== TG 20:2_36:2 ==

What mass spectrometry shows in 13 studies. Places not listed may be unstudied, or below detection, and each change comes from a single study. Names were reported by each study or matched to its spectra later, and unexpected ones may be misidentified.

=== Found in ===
blood plasma (Homo sapiens); 3 studies
liver (Mus musculus); 2 studies
blood serum (Homo sapiens); 1 study
umbilical cord blood plasma (Homo sapiens); 1 study
MCF-7 cells (Homo sapiens); 1 study
T-47D cells (Homo sapiens); 1 study
A549 cells (Homo sapiens); 1 study
T3M4 cells (Homo sapiens); 1 study
bone marrow-derived macrophages (Mus musculus); 1 study
liver tumor (Mus musculus); 1 study
white adipose tissue (Myotis lucifugus); 1 study

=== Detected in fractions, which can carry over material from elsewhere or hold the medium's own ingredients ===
SH-SY5Y cells, endolysosomes (Homo sapiens); 1 study

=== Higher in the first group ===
bone marrow-derived macrophages from male C57BL/6J mice | acetylated LDL preload vs untreated | 23× (n=4)
bone marrow-derived macrophages from male C57BL/6J mice | TLR3 ligand (48 h) vs untreated | 19× (n=4)
bone marrow-derived macrophages from male C57BL/6J mice | TLR4 ligand (48 h) vs untreated | 20× (n=4)
bone marrow-derived macrophages from male C57BL/6J mice | TLR7 ligand (48 h) vs untreated | 1.6× (n=4); this study has 5 more such comparisons
bone marrow-derived macrophages differentiated in culture from C57BL/6J mice | TLR3 ligand (24 h) vs untreated | 4× (n=4)
bone marrow-derived macrophages differentiated in culture from C57BL/6J mice | TLR4 ligand (24 h) vs untreated | 1.9× (n=4)
bone marrow-derived macrophages differentiated in culture from C57BL/6J mice | TLR3 ligand (48 h) vs untreated | 15× (n=4)
bone marrow-derived macrophages differentiated in culture from C57BL/6J mice | TLR4 ligand (48 h) vs untreated | 5.7× (n=4)
bone marrow-derived macrophages differentiated in culture from C57BL/6J mice | TLR7 ligand (48 h) vs untreated | 2× (n=4)
bone marrow-derived macrophages from C57BL/6J mice | TLR3 ligand (48 h) vs untreated, wild type | 7× (n=3)
bone marrow-derived macrophages from C57BL/6J mice | TLR4 ligand (48 h) vs untreated, wild type | 4.3× (n=4)
bone marrow-derived macrophages from C57BL/6J mice | TLR3 ligand (48 h) vs untreated | 23× (n=4)
bone marrow-derived macrophages from C57BL/6J mice | TLR4 ligand (48 h) vs untreated | 5.9× (n=4)
bone marrow-derived macrophages from C57BL/6J mice | TLR7 ligand (48 h) vs untreated | 3.6× (n=4)
bone marrow-derived macrophages from C57BL/6J mice | TLR9 ligand (48 h) vs untreated | 2.2× (n=4)
bone marrow-derived macrophages from C57BL/6J mice, wild-type | interferon-gamma vs untreated | 2× (n=4)
bone marrow-derived macrophages from C57BL/6J mice, wild-type | TLR3 ligand vs untreated | 7.3× (n=4)
bone marrow-derived macrophages from C57BL/6J mice, wild-type | TLR4 ligand plus interferon-gamma vs untreated | 4.7× (n=4)
bone marrow-derived macrophages from C57BL/6J mice, IFNAR knockout | interferon-gamma vs untreated, in IFNAR knockout cells | 2× (n=4); this study has 2 more such comparisons
liver of adult male C57BL/6N mice | high fat diet vs control diet, both PBS injected | 7.8× (n=4)
liver of adult male mice | chronic 10% CCl4 vs olive oil control | 4.4× (n=6)
human MCF-7 breast cancer cells | palbociclib (200 nM, 7 days) vs DMSO | 1.6× (n=4)
human MCF-7 breast cancer cells | giredestrant plus palbociclib (7 days) vs DMSO | 3.3× (n=4)

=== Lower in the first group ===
human T-47D breast cancer cells | giredestrant plus palbociclib (7 days) vs DMSO | 1.8× (n=4)